Title: Extracellular metabolites of Pseudomonas aeruginosa CW41 in a hollow-fiber infection model: ceftolozane/tazobactam 4.5 g/day versus untreated control at 143 h (negative ion mode)

A hypermutable, multidrug-resistant Pseudomonas aeruginosa isolate was kept in a hollow-fiber infection model with continuous flow of fresh Mueller-Hinton broth. Ceftolozane/tazobactam was infused to simulate 4.5 g/day; ceftolozane is a cephalosporin, and tazobactam inhibits beta-lactamases. Supernatant sampled at 143 h, when resistant subpopulations may be regrowing, was compared with untreated cultures at the same time. Metabolites were detected in negative ion mode.

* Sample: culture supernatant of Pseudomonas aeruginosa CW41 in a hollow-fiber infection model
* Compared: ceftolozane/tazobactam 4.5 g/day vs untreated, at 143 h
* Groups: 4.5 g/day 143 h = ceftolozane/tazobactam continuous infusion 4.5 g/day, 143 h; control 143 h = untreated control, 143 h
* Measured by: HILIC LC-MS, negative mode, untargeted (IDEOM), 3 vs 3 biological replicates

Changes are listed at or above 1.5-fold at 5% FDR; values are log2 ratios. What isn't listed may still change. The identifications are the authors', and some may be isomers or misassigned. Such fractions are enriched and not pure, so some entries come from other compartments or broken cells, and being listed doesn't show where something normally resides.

Of 110 compounds compared, 1 was higher and none lower in “4.5 g/day 143 h” than in “control 143 h”.

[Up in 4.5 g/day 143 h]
Metabolite	Log2 fold change	Same direction in
Pyruvic acid	+3.0	3/3

Pyruvic acid is several-fold higher in treated supernatant than in untreated cultures at this late time point. Pyruvate sits at the junction of glycolysis and the TCA cycle, and bacteria can release it into the medium.